Title: NCU04137 Vacuolar protein sorting-associated protein Vps5 in Neurospora crassa

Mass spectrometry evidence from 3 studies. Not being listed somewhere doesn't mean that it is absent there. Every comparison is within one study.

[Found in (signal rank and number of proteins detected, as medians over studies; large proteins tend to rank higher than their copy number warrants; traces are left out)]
- conidia  #770 of 3600 (1 study)
- mycelium  #940 of 3600 (1 study)
- cultured cells  #1300 of 3200 (2 studies, 1100 to 1500)